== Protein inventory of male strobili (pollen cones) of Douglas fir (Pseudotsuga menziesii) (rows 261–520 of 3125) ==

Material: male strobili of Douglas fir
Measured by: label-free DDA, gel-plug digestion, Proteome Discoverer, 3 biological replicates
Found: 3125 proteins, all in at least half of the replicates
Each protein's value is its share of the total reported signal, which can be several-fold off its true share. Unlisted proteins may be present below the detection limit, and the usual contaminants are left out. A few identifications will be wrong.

malate dehydrogenase, mitochondrial-like (PSME_00046745-RA): 0.074%; subtilisin-like protease-like (PSME_00056488-RA): 0.073%; cell division cycle protein 48 homolog (PSME_00033862-RA): 0.073%; O-acyltransferase WSD1-like isoform X2 (PSME_00012283-RA): 0.071%; UBP1-associated protein 2C-like (PSME_00001751-RA): 0.071%; anthocyanidin reductase (PSME_00021228-RA): 0.071%; lactoylglutathione lyase isoform X1 (PSME_00018627-RA): 0.071%; multicopper oxidase LPR2-like (PSME_00019626-RA): 0.071%; pyruvate kinase, cytosolic isozyme (PSME_00050271-RA): 0.071%; Glycosyl hydrolase of Uncharacterized protein function (DUF1680), putative isoform 1 (PSME_00029410-RA): 0.07%; nucleoside diphosphate kinase 3-like (PSME_00015562-RA): 0.07%; O2 evolving complex 33kD family protein (PSME_00013348-RA): 0.07%; leucine aminopeptidase 1-like (PSME_00034333-RA): 0.07%; proteasome subunit alpha type-3-like (PSME_00010569-RA): 0.07%; dnaJ protein homolog 2-like (PSME_00031044-RA): 0.07%; phenylalanine ammonia-lyase (PSME_00011716-RA): 0.07%; mitochondrial phosphate carrier protein 3, mitochondrial (PSME_00021389-RA): 0.07%.
aspartate aminotransferase, chloroplastic isoform X1 (PSME_00051045-RA): 0.069%; 31 kDa ribonucleoprotein, chloroplastic-like (PSME_00037656-RA): 0.068%; caffeic acid 3-O-methyltransferase (PSME_00006683-RA): 0.068%; proteasome subunit beta type-5 (PSME_00001196-RA): 0.067%; cell division cycle protein 48 homolog (PSME_00007725-RA): 0.067%; subtilisin-like protease SBT5.3 (PSME_00029374-RA): 0.067%; 40S ribosomal protein S17 (PSME_00034734-RA): 0.067%; 40S ribosomal protein S14 (PSME_00017817-RA): 0.067%; proteasome subunit alpha type-1-B (PSME_00054428-RA): 0.067%; acyl-CoA-binding domain-containing protein 1-like (PSME_00002625-RA): 0.067%; elongation factor 1-delta-like (PSME_00036125-RA): 0.066%; short-chain dehydrogenase reductase 2a-like isoform 1 (PSME_00006761-RA): 0.066%; 40S ribosomal protein S12-like (PSME_00013000-RA): 0.065%; hsp70-Hsp90 organizing protein 3 (PSME_00013947-RA): 0.065%; lysM and putative peptidoglycan-binding domain-containing protein 2-like isoform X2 (PSME_00025250-RA): 0.065%; isoflavone reductase-like protein (PSME_00003232-RA): 0.064%; protein ECERIFERUM 26-like (PSME_00012239-RA): 0.064%.
succinate dehydrogenase (PSME_00010289-RA): 0.064%; oligouridylate-binding protein 1-like isoform X2 (PSME_00000112-RA): 0.063%; protein BOBBER 1 (PSME_00023024-RA): 0.063%; malate dehydrogenase, glyoxysomal-like isoform X1 (PSME_00024151-RA): 0.063%; exportin-7 isoform X1 (PSME_00011671-RA): 0.063%; WEB family protein At5g55860 (PSME_00032340-RA): 0.063%; dihydrolipoyllysine-residue succinyltransferase component of 2-oxoglutarate dehydrogenase complex 2, mitochondrial-like (PSME_00027089-RA): 0.063%; importin alpha, putative (PSME_00033280-RA): 0.063%; eukaryotic translation initiation factor 5A-3 (PSME_00001771-RA): 0.062%; endoglucanase 20 isoform X2 (PSME_00040941-RA): 0.062%; proteasome subunit alpha type-2-B (PSME_00008711-RA): 0.062%; chorismate synthase, chloroplastic isoform X2 (PSME_00000629-RA): 0.062%; clathrin light chain 2 (PSME_00002215-RA): 0.062%; ran-binding protein 1 homolog b (PSME_00009413-RA): 0.062%; chaperonin CPN60-like 2, mitochondrial-like (PSME_00008710-RA): 0.062%; Tubulin beta-1 chain (PSME_00022639-RA): 0.061%; lysosomal Pro-X carboxypeptidase-like (PSME_00022708-RA): 0.061%.
bifunctional UDP-glucose 4-epimerase and UDP-xylose 4-epimerase 1 isoform X2 (PSME_00005262-RA): 0.061%; histone deacetylase complex subunit SAP18 (PSME_00048322-RA): 0.061%; sucrase-related family protein (PSME_00020557-RA): 0.061%; peptide methionine sulfoxide reductase A1-like (PSME_00004775-RA): 0.061%; formate dehydrogenase, mitochondrial (PSME_00017291-RA): 0.061%; monocopper oxidase-like protein SKU5 (PSME_00000125-RA): 0.061%; 2-hydroxyacyl-CoA lyase (PSME_00023357-RA): 0.06%; Uncharacterized protein isoform 3 (PSME_00012821-RA): 0.06%; KH domain-containing protein At4g18375-like (PSME_00032739-RA): 0.06%; 2-alkenal reductase (NADP(+)-dependent)-like (PSME_00042587-RA): 0.06%; oleosin 1 (PSME_00019361-RA): 0.06%; polyadenylate-binding protein 5 (PSME_00028723-RA): 0.06%; S-adenosylmethionine synthase 1 (PSME_00025102-RA): 0.06%; Multiprotein bridging factor 1B (PSME_00037997-RA): 0.06%; guanosine nucleotide diphosphate dissociation inhibitor 2 (PSME_00001765-RA): 0.059%; not_annotated (PSME_00022411-RA): 0.059%; ketol-acid reductoisomerase, chloroplastic (PSME_00000532-RA): 0.059%.
acid phosphatase, putative (PSME_00020297-RA): 0.058%; PSME_00003830-RA: 0.058%; glycine-rich RNA-binding protein 3, mitochondrial (PSME_00047208-RA): 0.058%; profilin-1 (PSME_00049291-RA): 0.058%; late embryogenesis abundant protein Lea14-A (PSME_00011481-RA): 0.058%; 26S proteasome non-ATPase regulatory subunit 4 homolog (PSME_00014230-RA): 0.058%; ATP synthase subunit gamma, mitochondrial (PSME_00013486-RA): 0.058%; polyadenylate-binding protein RBP45-like isoform X1 (PSME_00011241-RA): 0.057%; alanine--glyoxylate aminotransferase 2 homolog 1, mitochondrial (PSME_00004599-RA): 0.057%; nucleosome assembly protein 1 (PSME_00032958-RA): 0.057%; GDSL esterase/lipase At4g28780-like (PSME_00043581-RA): 0.057%; xylose isomerase-like (PSME_00016870-RA): 0.057%; malate synthase, glyoxysomal (PSME_00003773-RA): 0.057%; phenylalanine ammonia-lyase-like (PSME_00022344-RA): 0.057%; alcohol dehydrogenase-like (PSME_00001072-RA): 0.057%; L-ascorbate oxidase homolog (PSME_00013997-RA): 0.057%; expansin-A8 (PSME_00031466-RA): 0.057%.
alpha-1,4-glucan-protein synthase (PSME_00056929-RA): 0.057%; acid phosphatase 1-like (PSME_00029240-RA): 0.057%; PSME_00006535-RA: 0.056%; eukaryotic peptide chain release factor GTP-binding subunit, putative (PSME_00005860-RA): 0.056%; transmembrane protein 214 (PSME_00009850-RA): 0.056%; latex abundant family protein (PSME_00012753-RA): 0.056%; adenosylhomocysteinase (PSME_00022451-RA): 0.056%; heterogeneous nuclear ribonucleoprotein 1 (PSME_00044178-RA): 0.056%; 2-methylene-furan-3-one reductase-like (PSME_00024224-RA): 0.055%; probable aldehyde dehydrogenase (PSME_00000620-RA): 0.055%; beta-D-xylosidase 1-like (PSME_00023147-RA): 0.055%; xyloglucan endotransglucosylase/hydrolase protein 9 (PSME_00030736-RA): 0.055%; catalase isozyme 1-like (PSME_00032099-RA): 0.055%; S-adenosylmethionine synthase 2 (PSME_00026580-RA): 0.055%; peroxisomal fatty acid beta-oxidation multifunctional protein MFP2 (PSME_00011156-RA): 0.054%; protein BONZAI 3 (PSME_00007202-RA): 0.054%; acetyl-coenzyme A carboxylase carboxyl transferase subunit alpha, chloroplastic (PSME_00033191-RA): 0.054%.
glutathione S-transferase DHAR2-like (PSME_00015941-RA): 0.054%; E3 ubiquitin-protein ligase UPL2 (PSME_00024428-RA): 0.054%; 40S ribosomal protein S7-like (PSME_00000777-RA): 0.053%; cytochrome c1-2, heme protein, mitochondrial (PSME_00004528-RA): 0.053%; 3-phosphoshikimate 1-carboxyvinyltransferase 2 (PSME_00020743-RA): 0.053%; Superoxide dismutase (PSME_00000001-RA): 0.053%; transmembrane emp24 domain-containing protein p24beta3 (PSME_00048624-RA): 0.053%; universal stress protein A-like protein (PSME_00015044-RA): 0.052%; GEM-like protein 5 (PSME_00024381-RA): 0.052%; 5-methyltetrahydropteroyltriglutamate--homocysteine methyltransferase 1 (PSME_00002768-RA): 0.052%; lysine--tRNA ligase-like isoform X1 (PSME_00002971-RA): 0.052%; transaldolase-like protein (PSME_00037425-RA): 0.052%; peroxidase 12 (PSME_00016027-RA): 0.052%; low-temperature-induced cysteine proteinase (PSME_00028941-RA): 0.052%; glucose-1-phosphate adenylyltransferase (PSME_00033216-RA): 0.051%; tubulin beta chain (PSME_00018352-RA): 0.051%; TCP-1/cpn60 chaperonin family protein (PSME_00005544-RA): 0.051%.
probable pectinesterase 53 (PSME_00046573-RA): 0.051%; succinyl-CoA ligase (PSME_00001582-RA): 0.051%; isoflavone reductase-like protein (PSME_00031495-RA): 0.051%; glutathione reductase, cytosolic (PSME_00006320-RA): 0.051%; acetyl-CoA acetyltransferase, cytosolic 1 (PSME_00025702-RA): 0.051%; dirigent protein 11-like (PSME_00039051-RA): 0.051%; NADPH--cytochrome P450 reductase-like (PSME_00012237-RA): 0.05%; carbamoyl-phosphate synthase large chain, chloroplastic-like (PSME_00000764-RA): 0.05%; probable rhamnose biosynthetic enzyme 1 (PSME_00016131-RA): 0.05%; 60S ribosomal protein L10a-1-like (PSME_00037360-RA): 0.05%; actin-like (PSME_00011991-RA): 0.05%; RNA-binding family protein (PSME_00014005-RA): 0.05%; 3-hydroxyisobutyryl-CoA hydrolase-like protein 3, mitochondrial (PSME_00007892-RA): 0.05%; serine hydroxymethyltransferase, mitochondrial (PSME_00005953-RA): 0.05%; 60S ribosomal protein L18a (PSME_00033636-RA): 0.05%; stress-related protein (PSME_00040985-RA): 0.05%; cysteine synthase, chloroplastic/chromoplastic-like isoform X1 (PSME_00017647-RA): 0.049%.
NAD(P)-binding rossmann-fold protein (PSME_00031945-RA): 0.049%; single-stranded DNA-binding protein WHY1, chloroplastic-like isoform X2 (PSME_00005435-RA): 0.049%; poly(rC)-binding protein 1-like (PSME_00029619-RA): 0.049%; glycine dehydrogenase (decarboxylating), mitochondrial (PSME_00018249-RA): 0.049%; dynamin-2A-like (PSME_00055308-RA): 0.049%; obg-like ATPase 1-like (PSME_00010101-RA): 0.048%; aldose 1-epimerase-like (PSME_00033089-RA): 0.048%; putative 4-hydroxy-4-methyl-2-oxoglutarate aldolase 3 (PSME_00045055-RA): 0.048%; serine hydroxymethyltransferase 4-like (PSME_00017716-RA): 0.048%; elongation factor Tu, mitochondrial-like isoform X1 (PSME_00015545-RA): 0.048%; chaperonin CPN60-2, mitochondrial (PSME_00011075-RA): 0.048%; DEAD-box ATP-dependent RNA helicase 31-like (PSME_00013127-RA): 0.048%; probable histone H2A.7 (PSME_00033660-RA): 0.048%; selenium-binding protein 1 (PSME_00019526-RA): 0.048%; staphylococcal nuclease domain-containing protein 1 (PSME_00015642-RA): 0.048%; translocon-associated protein subunit alpha-like (PSME_00037505-RA): 0.047%; poly(rC)-binding protein 4 (PSME_00040445-RA): 0.047%.
vesicle-fusing ATPase-like isoform X1 (PSME_00001649-RA): 0.047%; threonine synthase, chloroplastic-like (PSME_00053438-RA): 0.047%; acyl-CoA-binding domain-containing protein 4-like isoform X2 (PSME_00009588-RA): 0.047%; granule-bound starch synthase 1, chloroplastic/amyloplastic-like isoform X3 (PSME_00042228-RA): 0.047%; cytochrome c oxidase subunit 5b-2, mitochondrial (PSME_00004099-RA): 0.046%; alanine aminotransferase 2 (PSME_00001927-RA): 0.046%; Uncharacterized protein TCM_006340 (PSME_00026338-RA): 0.046%; inositol-3-phosphate synthase isoform X1 (PSME_00034436-RA): 0.046%; 26S proteasome non-ATPase regulatory subunit 1 homolog A (PSME_00003471-RA): 0.046%; 14-3-3-like protein (PSME_00044328-RA): 0.046%; PSME_00012356-RA: 0.046%; gamma aminobutyrate transaminase 3, chloroplastic (PSME_00011032-RA): 0.045%; probable L-ascorbate peroxidase 4-like (PSME_00025090-RA): 0.045%; 28 kDa ribonucleoprotein, chloroplastic-like (PSME_00013463-RA): 0.045%; expansin-like A1 (PSME_00004400-RA): 0.045%; lysosomal beta glucosidase-like isoform X2 (PSME_00026900-RA): 0.045%; DEAD-box ATP-dependent RNA helicase 53 (PSME_00039428-RA): 0.045%.
pyruvate dehydrogenase E1 component subunit alpha, mitochondrial-like (PSME_00016811-RA): 0.045%; PSME_00040253-RA: 0.045%; 11-beta-hydroxysteroid dehydrogenase 1B (PSME_00004339-RA): 0.044%; aldo-keto reductase family 4 member C9 (PSME_00000148-RA): 0.044%; UDP-glycosyltransferase 86A1-like (PSME_00034257-RA): 0.044%; nitrogen regulatory protein P-II homolog (PSME_00044004-RA): 0.044%; hydroxymethylglutaryl-CoA synthase-like isoform X2 (PSME_00027175-RA): 0.044%; small nuclear ribonucleoprotein Sm D3-like (PSME_00032798-RA): 0.044%; purple acid phosphatase 4-like (PSME_00036731-RA): 0.044%; 60S ribosomal protein L5 (PSME_00030732-RA): 0.044%; 6-phosphogluconate dehydrogenase, decarboxylating 1, chloroplastic-like isoform X3 (PSME_00020215-RA): 0.044%; stress-related protein-like (PSME_00039672-RA): 0.043%; probable glycerol-3-phosphate dehydrogenase (PSME_00043019-RA): 0.043%; T-complex protein 1 subunit gamma (PSME_00010968-RA): 0.043%; Soluble inorganic pyrophosphatase (PSME_00028857-RA): 0.043%; universal stress protein A-like protein-like (PSME_00028954-RA): 0.043%; glutaredoxin (PSME_00047616-RA): 0.043%.
ATPase family AAA domain-containing protein 3-like (PSME_00002432-RA): 0.042%; 18 kDa seed maturation protein (PSME_00016267-RA): 0.042%; PSME_00015004-RA: 0.042%; quinone oxidoreductase PIG3 (PSME_00031568-RA): 0.042%; protein ROOT HAIR DEFECTIVE 3 homolog 1 (PSME_00011517-RA): 0.042%; non-specific phospholipase C4 isoform X2 (PSME_00044127-RA): 0.042%; carbamoyl-phosphate synthase small chain, chloroplastic-like (PSME_00011436-RA): 0.042%; outer envelope pore protein 24A, chloroplastic-like (PSME_00033087-RA): 0.042%; transketolase, chloroplastic-like (PSME_00007300-RA): 0.042%; 40S ribosomal protein S21-2 (PSME_00047574-RA): 0.042%; 60S ribosomal protein L10a-1-like (PSME_00017816-RA): 0.042%; probable methionine--tRNA ligase isoform X4 (PSME_00033267-RA): 0.042%; uridine 5'-monophosphate synthase (PSME_00027950-RA): 0.042%; CCR4-NOT transcription complex subunit 10-B-like (PSME_00000124-RA): 0.042%; Methylenetetrahydrofolate reductase family protein (PSME_00013995-RA): 0.041%; 26S protease regulatory subunit 7 (PSME_00011553-RA): 0.041%; aldose 1-epimerase family protein (PSME_00012043-RA): 0.041%.
villin-3 (PSME_00016527-RA): 0.041%; short-chain dehydrogenase reductase 2a-like (PSME_00006764-RA): 0.041%; glucose-6-phosphate 1-dehydrogenase, cytoplasmic isoform (PSME_00009881-RA): 0.041%; bifunctional 3-dehydroquinate dehydratase/shikimate dehydrogenase, chloroplastic-like (PSME_00031234-RA): 0.041%; pathogenesis-related protein PR-4-like (PSME_00054279-RA): 0.041%; L-ascorbate peroxidase 2 (PSME_00002336-RA): 0.041%; phosphoenolpyruvate carboxykinase (PSME_00017410-RA): 0.04%; Late embryogenesis abundant protein Lea14-A, putative (PSME_00000063-RA): 0.04%; probable rhamnose biosynthetic enzyme 1 (PSME_00056062-RA): 0.04%; aspartic proteinase nepenthesin-1 (PSME_00043204-RA): 0.04%; ubiquitin-activating enzyme E1 2 (PSME_00016707-RA): 0.04%; proteasome subunit alpha type-7 (PSME_00018232-RA): 0.04%; eukaryotic translation initiation factor 2 subunit 3-like (PSME_00000183-RA): 0.04%; monothiol glutaredoxin-S17 (PSME_00051101-RA): 0.04%; LIM domain-containing protein WLIM2b isoform X1 (PSME_00041868-RA): 0.04%; galactose oxidase-like (PSME_00043094-RA): 0.04%; probable NAD(P)H dehydrogenase (quinone) FQR1-like 1 (PSME_00050055-RA): 0.04%.
beta-amylase 1, chloroplastic (PSME_00048762-RA): 0.04%; KH domain-containing protein At4g18375 (PSME_00014646-RA): 0.039%; RNA-binding protein Nova-1 isoform X2 (PSME_00002235-RA): 0.039%; not_annotated (PSME_00051599-RA): 0.039%; 14 kDa zinc-binding protein (PSME_00023537-RA): 0.039%; MLP-like protein 423 (PSME_00031572-RA): 0.039%; profilin-2 (PSME_00050777-RA): 0.039%; monodehydroascorbate reductase (PSME_00023043-RA): 0.039%; FRIGIDA-like protein 4a (PSME_00014905-RA): 0.039%; GTP-binding nuclear protein Ran1B isoform X1 (PSME_00013613-RA): 0.039%; serine carboxypeptidase 1 (PSME_00021312-RA): 0.039%; probable histone H2B.1-like (PSME_00000376-RA): 0.039%; Proteasome subunit beta type-6 (PSME_00000728-RA): 0.039%; NADH dehydrogenase (PSME_00040896-RA): 0.039%; NADH dehydrogenase (PSME_00033236-RA): 0.039%; 60S ribosomal protein L28-2-like (PSME_00007702-RA): 0.038%; alpha-1,4 glucan phosphorylase L isozyme, chloroplastic/amyloplastic (PSME_00016742-RA): 0.038%.
protein COBRA-like isoform X1 (PSME_00044523-RA): 0.038%; oxygen-evolving enhancer protein 2, chloroplastic (PSME_00003538-RA): 0.038%; UBA and UBX domain-containing protein At4g15410 (PSME_00049168-RA): 0.038%; 3-ketoacyl-CoA thiolase 2, peroxisomal (PSME_00025314-RA): 0.038%; RNA-binding family protein isoform 1 (PSME_00018671-RA): 0.038%; Coatomer subunit delta (PSME_00013626-RA): 0.038%; aspartate-semialdehyde dehydrogenase (PSME_00021535-RA): 0.038%; plastid lipid-associated protein 3, chloroplastic-like (PSME_00042042-RA): 0.038%; 26S proteasome non-ATPase regulatory subunit 2 homolog A (PSME_00011002-RA): 0.038%; albumin-2 protein (PSME_00051057-RA): 0.038%; glucose-6-phosphate isomerase 1, chloroplastic (PSME_00021059-RA): 0.038%; phosphomannomutase-like isoform X2 (PSME_00012389-RA): 0.038%; 40S ribosomal protein S19-3 (PSME_00007653-RA): 0.037%; ubiquitin-conjugating enzyme E2 5A-like (PSME_00052927-RA): 0.037%; 3-isopropylmalate dehydratase, small subunit (PSME_00019291-RA): 0.037%; annexin D1-like (PSME_00014493-RA): 0.037%; alanine aminotransferase 2 (PSME_00001930-RA): 0.037%.
T-complex protein 1 subunit delta-like (PSME_00023734-RA): 0.037%; 14-3-3-like protein (PSME_00047882-RA): 0.037%; 4-coumarate--CoA ligase 2 (PSME_00015568-RA): 0.036%; probable ribokinase (PSME_00030188-RA): 0.036%; probable ATP synthase 24 kDa subunit, mitochondrial (PSME_00035461-RA): 0.036%.